== Small nuclear ribonucleoprotein G (F24K9.17) in Arabidopsis thaliana ==

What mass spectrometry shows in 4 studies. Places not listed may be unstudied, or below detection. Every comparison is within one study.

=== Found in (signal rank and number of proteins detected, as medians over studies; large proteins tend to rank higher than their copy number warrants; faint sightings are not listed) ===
seedling; rank 3800 of 6800 (1 study)

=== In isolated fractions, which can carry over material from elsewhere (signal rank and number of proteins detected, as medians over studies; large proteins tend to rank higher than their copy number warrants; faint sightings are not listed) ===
seed, polysomes; rank 1000 of 5300 (1 study)

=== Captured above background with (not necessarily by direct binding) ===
pull-downs with beads from nucleoplasmic protein extract of Arabidopsis thaliana | AtGRP7 RNA-bait pull-down vs empty beads | 2.1-fold (n=4)
formaldehyde-crosslinked seedlings of Arabidopsis thaliana, snRNA pull-downs with biotinylated antisense oligonucleotides | U1 snRNA pull-down vs lacZ control oligonucleotide | quantified only in U1 snRNA (n=3)